## HMCES (Abasic site processing protein HMCES), Homo sapiens (entries 1 to 224 of 448)

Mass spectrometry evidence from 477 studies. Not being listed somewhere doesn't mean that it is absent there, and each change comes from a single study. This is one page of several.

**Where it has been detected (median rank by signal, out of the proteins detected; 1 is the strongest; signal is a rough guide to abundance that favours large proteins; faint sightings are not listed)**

  HEK293T cells (Homo sapiens with Severe acute respiratory syndrome coronavirus 2); #420 of 5200 (1 study)
  OCI-Ly1 cells; #530 of 7900 (1 study)
  KMS-34 cells; #870 of 4700 (1 study)
  NCI-H660 cells; #1200 of 9500 (1 study)
  IMR-90 cells; #1200 of 7500 (1 study)
  cervical squamous cell carcinoma cells; #1200 of 6300 (1 study)
  cancer cell lines; #1400 of 6600 (1 study)
  BT-474 cells; #1300 of 6100 (3 studies, 1300 to 3900)
  mammary xenograft tumor (Homo sapiens with Mus musculus); #1600 of 8100 (1 study)
  A431 cells; #1600 of 7900 (3 studies, 1600 to 3100)
  mammary epithelial and breast cancer cell lines; #1300 of 4300 (1 study)
  SK-MEL-239 cells; #1400 of 4700 (1 study)
  Flp-In 293 cells; #1800 of 7700 (1 study)
  JJN-3 cells; #2000 of 8400 (1 study)
  NCI-H929 cells; #2000 of 8500 (1 study)
  SNU-C5 cells (Homo sapiens with Escherichia coli); #2100 of 9100 (1 study)
  T-ALL cells; #1900 of 7500 (1 study)
  SNU-C5 cells; #2100 of 8000 (1 study)
  LP-1 cells; #2100 of 8100 (1 study)
  BT-20 cells; #1800 of 6000 (2 studies, 1300 to 2300)
  A549 cells (Homo sapiens with Simian adenovirus Y25 with Severe acute respiratory syndrome coronavirus 2); #1900 of 6400 (1 study)
  A549-ACE2 cells (Homo sapiens with Severe acute respiratory syndrome coronavirus 2); #1700 of 4800 (1 study)
  testis; #1900 of 5700 (1 study)
  A375R cells; #1900 of 5600 (1 study)
  C-28/I2 cells; #1600 of 3800 (1 study)
  keratinocytes; #1700 of 4200 (3 studies, 880 to 2800)
  MIA PaCa-2 cells; #2100 of 6100 (9 studies, middle half 1500 to 2500)
  MDA-MB-468 cells; #2000 of 5600 (5 studies, 1000 to 2500)
  MEL202 R625G-DEG cells; #2400 of 7900 (1 study)
  GP2d cells; #2100 of 6200 (1 study)
  SEM cells; #2500 of 8100 (1 study)
  NALM-6 cells; #2500 of 8100 (1 study)
  NCI-H1975 cells; #2500 of 7900 (1 study)
  MDA-MB-231-LM2 cells; #2100 of 5600 (1 study)
  glioblastoma stem cells; #1700 of 3400 (1 study)
  HEK293 Flp-In cells; #2700 of 8400 (1 study)
  MCF-7 cells; #2400 of 6400 (21 studies, middle half 2000 to 2800)
  22Rv1 cells; #2300 of 5600 (6 studies, 1900 to 3400)
  DAOY cells; #2500 of 7000 (1 study)
  hematopoietic stem cells; #1800 of 3500 (1 study)
  Flp-In T-REx 293 cells; #2900 of 8300 (1 study)
  Ramos cells; #2300 of 5500 (4 studies, 1600 to 3300)
  A549-ACE2 cells (Homo sapiens with Severe acute respiratory syndrome-related coronavirus); #2200 of 4800 (1 study)
  Kasumi-1 cells; #2100 of 4200 (3 studies, 1400 to 3600)
  OPM-2 cells; #2900 of 8100 (1 study)
  SW1990 cells; #2700 of 7000 (1 study)
  urothelial cells (Homo sapiens with BK polyomavirus); #2800 of 7500 (1 study)
  OVCAR-8 cells; #2600 of 6300 (2 studies, 2200 to 3000)
  MM.1S cells; #2400 of 5400 (7 studies, 1800 to 2800)
  naive T cells; #2400 of 5400 (1 study)
  PANC-1 cells; #2800 of 7200 (4 studies, 2300 to 3700)
  SK-BR-3 cells; #2500 of 5700 (2 studies, 1900 to 3100)
  D283 Med cells; #3200 of 9600 (1 study)
  RKO cells; #2800 of 7100 (4 studies, 2300 to 3600)
  urothelial cells; #2900 of 7500 (1 study)
  MOLT-4 cells; #2500 of 5600 (2 studies, 2300 to 2600)
  T24 cells; #2900 of 7700 (2 studies, 2800 to 3000)
  UM-UC-3 cells; #2400 of 5200 (1 study)
  HCT-15 cells; #2500 of 5400 (1 study)
  LM3 cells; #2400 of 5300 (1 study)
  A431/CCKBR cells; #2000 of 3500 (1 study)
  iPSC-derived neuronal cells; #3000 of 7600 (1 study)
  colon cancer cells; #2700 of 6100 (1 study)
  Burkitt lymphoma tumor; #2400 of 4900 (1 study)
  embryoid bodies; #3300 of 9500 (1 study)
  VL-17A cells; #2700 of 6100 (1 study)
  Ishikawa cells; #2800 of 6800 (1 study)
  Caco-2 cells; #2600 of 5700 (4 studies, 470 to 3600)
  HaCaT cells; #3200 of 8400 (3 studies, 3100 to 3200)
  HT-29 cells; #3000 of 7500 (5 studies, 1800 to 3800)
  pancreatic stellate cells; #2300 of 4200 (1 study)
  SK-MEL-2 cells; #2900 of 6600 (1 study)
  RERF-LC-KJ cells; #2000 of 3300 (1 study)
  Merkel cell carcinoma xenograft tumor (Homo sapiens with Mus musculus); #3700 of 11000 (1 study)
  diffuse intrinsic pontine glioma cells; #2200 of 3800 (1 study)
  OECM-1 cells; #2900 of 6700 (1 study)
  SK-N-BE(2) cells; #3100 of 7600 (1 study)
  Calu-3 cells (Homo sapiens with Severe acute respiratory syndrome coronavirus 2); #3100 of 7400 (4 studies, 2800 to 4000)
  blastocyst; #2700 of 5800 (1 study)
  cultured breast cell line; #3000 of 6900 (1 study)
  ovarian clear cell carcinoma cells; #2900 of 6100 (1 study)
  LM2 cells; #3100 of 7400 (1 study)
  HCC1937 cells; #2300 of 4100 (1 study)
  mobilized peripheral blood CD34+ cells; #3400 of 8300 (1 study)
  A549-hACE2 cells; #3000 of 6700 (1 study)
  Jurkat cells; #3000 of 6700 (12 studies, middle half 2600 to 3600)
  Caco-2 cells (Homo sapiens with Severe acute respiratory syndrome coronavirus 2); #2600 of 4900 (3 studies, 2500 to 2900)
  T cells; #2600 of 4900 (2 studies, 2100 to 3100)
  PNT1A cells; #2700 of 5300 (1 study)
  U2OS cells; #3200 of 7400 (9 studies, middle half 2900 to 3600)
  memory T cells; #2800 of 5500 (1 study)
  RS4;11 cells; #2900 of 5800 (1 study)
  pancreatic cancer cells; #3200 of 7000 (2 studies, 2400 to 3900)
  A549-hACE2 cells (Homo sapiens with Severe acute respiratory syndrome coronavirus 2); #3100 of 6700 (1 study)
  tumor pericytes; #2800 of 5600 (1 study)
  iPSC-derived cardiomyocytes; #3500 of 8600 (2 studies, 1900 to 5100)
  SCC13 cells; #2500 of 4400 (1 study)
  LNCaP cells; #3100 of 6600 (3 studies, 2500 to 3500)
  SK-MEL-28 cells; #4000 of 11000 (1 study)
  HEK293T cells; #3100 of 6400 (26 studies, middle half 2400 to 3700)
  SW480 cells; #3200 of 6900 (7 studies, 2100 to 3700)
  PC-3 cells; #2800 of 5400 (4 studies, 1600 to 4600)
  HUVEC-CS cells; #3000 of 5900 (1 study)
  embryonic stem cells; #3500 of 8100 (4 studies, 2500 to 4200)
  GSC456 glioblastoma stem cells; #3200 of 7000 (1 study)
  293T cells; #3400 of 7600 (1 study)
  glioma stem cells; #2800 of 5300 (2 studies, 2400 to 3200)
  293T cells (Homo sapiens with Severe acute respiratory syndrome coronavirus 2); #3400 of 7600 (1 study)
  thymus; #2100 of 3100 (1 study)
  LS174T cells; #3000 of 6000 (1 study)
  NCI-H2030 cells; #3100 of 6200 (1 study)
  OMM2.5 cells; #2200 of 3400 (1 study)
  trophectoderm-like cells; #3600 of 8600 (1 study)
  SW620 cells; #3300 of 7200 (2 studies, 2500 to 4200)
  HL-60 cells; #2900 of 5600 (2 studies, 2500 to 3300)
  SiHa cells (Homo sapiens with Human papillomavirus type 16); #2500 of 3900 (1 study)
  T47D cells; #3000 of 5700 (4 studies, 2000 to 4300)
  bone marrow plasma cells; #2500 of 3900 (1 study)
  colorectal cancer organoids; #3200 of 6300 (2 studies, 2600 to 3800)
  KYSE-270 cells; #3600 of 8300 (1 study)
  COR-L24 cells; #3700 of 8500 (1 study)
  SKOV3-IP1 cells; #3200 of 6300 (1 study)
  EGI-1 cells; #3100 of 5800 (1 study)
  pancreatic cancer cell lines; #2400 of 3500 (1 study)
  T-REx-293 cells; #3800 of 8900 (1 study)
  SaOS-2 cells; #3400 of 7000 (1 study)
  K562 cells; #3400 of 6900 (16 studies, middle half 2900 to 4100)
  HBEC3-KT cells; #2800 of 4600 (1 study)
  CHME3 cells; #2500 of 3800 (1 study)
  iPSC-derived midbrain progenitor cells; #3300 of 6700 (1 study)
  U937 cells; #3500 of 7300 (1 study)
  SK-OV-3 cells; #2700 of 4400 (2 studies, 2200 to 3200)
  umbilical vein endothelial cells; #3300 of 6500 (1 study)
  HT-1080 cells; #3700 of 8200 (3 studies, 2700 to 4100)
  HAP1 cells; #3500 of 7200 (8 studies, middle half 2900 to 3900)
  QBI-293 cells; #3400 of 7000 (1 study)
  Huh7 cells (Homo sapiens with Severe acute respiratory syndrome coronavirus 2); #3600 of 7600 (1 study)
  OV81.2 cells; #3500 of 7200 (1 study)
  CD4+ T cells; #3600 of 7700 (2 studies, 2800 to 4500)
  DLD-1 cells; #3700 of 7800 (4 studies, 3000 to 4300)
  Calu-3 cells; #3600 of 7400 (2 studies, 3200 to 4000)
  Huh7 cells; #3700 of 7900 (6 studies, 2400 to 4700)
  HFFF-TERT fibroblasts (Homo sapiens with human cytomegalovirus); #3200 of 5800 (1 study)
  tonsil; #3000 of 5000 (1 study)
  A1847 cells; #2800 of 4400 (1 study)
  HCT116 cells; #3500 of 6700 (17 studies, middle half 3000 to 4200)
  lung adenocarcinoma cells; #3600 of 7100 (2 studies, 2900 to 4300)
  MD55A3 cells; #3700 of 7700 (1 study)
  SNU-387 cells; #3400 of 6300 (2 studies, 2200 to 4600)
  PSN1 cells; #4100 of 8900 (1 study)
  cerebral organoids; #3700 of 7500 (3 studies, 3300 to 4800)
  renal proximal tubular epithelial cells (Homo sapiens with BK polyomavirus); #3700 of 7500 (1 study)
  1BR3-hTERT cells; #3700 of 7400 (1 study)
  MDA-MB-231 cells; #3500 of 6400 (12 studies, middle half 3000 to 4000)
  SW1463 cells; #4000 of 8600 (1 study)
  HaCaT cells (Homo sapiens with Human alphaherpesvirus 1); #3300 of 5800 (1 study)
  MCF7 and T47D cells; #3700 of 7400 (1 study)
  germinal vesicle oocytes; #3400 of 6000 (1 study)
  mesenchymal stem cells; #3400 of 6300 (1 study)
  NCI-H1568 cells; #3700 of 7200 (1 study)
  TIG-3 cells; #3600 of 6700 (1 study)
  cultured cancer cells; #4000 of 8300 (1 study)
  gastric cancer cell lines; #3800 of 7500 (1 study)
  BLM cells; #3900 of 7700 (1 study)
  A375 cells; #3500 of 6200 (9 studies, middle half 2800 to 4000)
  iPSC-derived cardiac cells; #3700 of 6800 (1 study)
  low-grade serous ovarian carcinoma cell lines; #3400 of 5500 (1 study)
  HEK293 cells; #3900 of 7300 (19 studies, middle half 3400 to 4100)
  A549 cells; #3900 of 7400 (15 studies, middle half 2900 to 4400)
  LS180 cells; #4700 of 11000 (1 study)
  HEL92.1.7 cells; #3500 of 5800 (1 study)
  SCaBER cells; #3300 of 5400 (1 study)
  K029A cells; #3700 of 6600 (1 study)
  renal proximal tubular epithelial cells; #4000 of 7500 (1 study)
  medulloblastoma; #4000 of 7700 (2 studies, 3400 to 4700)
  NT2-D1 cells; #3200 of 4800 (1 study)
  articular chondrocytes; #3900 of 7200 (1 study)
  HPAC cells; #3600 of 6100 (1 study)
  HLE-B3 cells; #3100 of 4600 (1 study)
  U251 cells; #3800 of 6600 (2 studies, 3300 to 4200)
  KM12 cells; #3500 of 5500 (2 studies, 2200 to 4700)
  melanoma cells; #4000 of 7400 (1 study)
  cardiac organoids; #3800 of 6600 (1 study)
  A2780 cells; #4100 of 7600 (2 studies, 3900 to 4200)
  KM12L4a cells; #3500 of 5600 (1 study)
  prostate cancer cells; #4300 of 8400 (2 studies, 3900 to 4700)
  THP-1 cells; #3700 of 6100 (4 studies, 3200 to 4500)
  MFM223 and MDA-MB-231 cells; #3900 of 6900 (1 study)
  Ewing sarcoma cells; #4000 of 7300 (1 study)
  neural progenitor cells; #3900 of 6700 (2 studies, 3000 to 4700)
  LX-2 cells; #4100 of 7300 (2 studies, 3200 to 4900)
  ovarian tumor; #4300 of 8100 (2 studies, 4000 to 4600)
  NB4 cells; #3700 of 6000 (1 study)
  CD34+ hematopoietic stem/progenitor cells; #4000 of 7000 (1 study)
  lymphoma cell lines; #4600 of 9100 (1 study)
  HepG2 cells; #4200 of 7800 (11 studies, middle half 3800 to 4700)
  AMO-1 cells; #3500 of 5300 (1 study)
  AML cells; #3800 of 6200 (2 studies, 3700 to 3900)
  LS1034 cells; #4300 of 7900 (1 study)
  A549-ACE2 cells; #3500 of 5100 (1 study)
  iPSC-derived microglia; #3900 of 6500 (1 study)
  KG-1 cells; #3700 of 6000 (1 study)
  SU.86.86 cells; #4300 of 7900 (1 study)
  A549 cells (Homo sapiens with Severe acute respiratory syndrome coronavirus 2); #3700 of 6000 (2 studies, 3000 to 4500)
  brain organoids (Homo sapiens with Oropouche virus); #3500 of 5200 (1 study)
  SD-1 cells; #3700 of 5700 (1 study)
  HMy2.C1R cells; #4300 of 7700 (1 study)
  Panc 10.05 cells; #3600 of 5500 (1 study)
  leukemic stem/progenitor cells; #4300 of 7800 (1 study)
  VCaP cells; #4100 of 7100 (1 study)
  organotypic epidermis; #4000 of 6700 (1 study)
  iPSC-derived neural cells; #4500 of 8300 (1 study)
  MV4-11 cells; #4500 of 8400 (2 studies)
  telencephalic organoids; #3800 of 5900 (1 study)
  KM12SM cells; #4000 of 6700 (1 study)
  PL-21 cells; #3800 of 5700 (1 study)
  KG-1a cells; #3900 of 6000 (1 study)
  peripheral blood mononuclear cells; #4000 of 6300 (1 study)
  neurons; #3800 of 5800 (1 study)
  skin; #3600 of 5200 (1 study)
  induced pluripotent stem cells; #4500 of 7900 (10 studies, middle half 3700 to 4600)
  PLB-985 cells; #3900 of 5900 (1 study)
  fibroblasts (Homo sapiens with Human betaherpesvirus 5); #4200 of 6900 (1 study)
  fibroblasts; #4300 of 7300 (1 study)